# Staphylococcus aureus SAOUHSC_01180, Lipoprotein

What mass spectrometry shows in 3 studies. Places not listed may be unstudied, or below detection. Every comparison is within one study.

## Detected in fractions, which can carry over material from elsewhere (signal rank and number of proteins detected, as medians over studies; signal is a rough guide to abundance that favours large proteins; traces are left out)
cultured cells, culture medium	rank 190 of 800 (1 study)

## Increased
monensin-resistant mutant 1 vs susceptible parent strain, in Staphylococcus aureus USA300 JE2 strains grown in Mueller-Hinton broth: 1.5-fold (n=2)
0.39 µM I16 vs DMSO, exponential phase, in Staphylococcus aureus NCTC 8325 cultures in exponential growth phase: 1.6-fold (n=3)

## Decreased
monensin-resistant mutant 2 vs susceptible parent strain, in Staphylococcus aureus USA300 JE2 strains grown in Mueller-Hinton broth: 1.4-fold (n=2)
monensin-resistant mutant 3 vs susceptible parent strain, in Staphylococcus aureus USA300 JE2 strains grown in Mueller-Hinton broth: 2.9-fold (n=2)
monensin-resistant mutant 4 vs susceptible parent strain, in Staphylococcus aureus USA300 JE2 strains grown in Mueller-Hinton broth: 1.4-fold (n=2)
3.13 µM I16 vs DMSO, exponential phase, in Staphylococcus aureus NCTC 8325 cultures in exponential growth phase: 1.5-fold (n=3)
3.13 µM I16 vs DMSO, stationary phase, in Staphylococcus aureus NCTC 8325 cultures in stationary growth phase: 1.9-fold (n=3)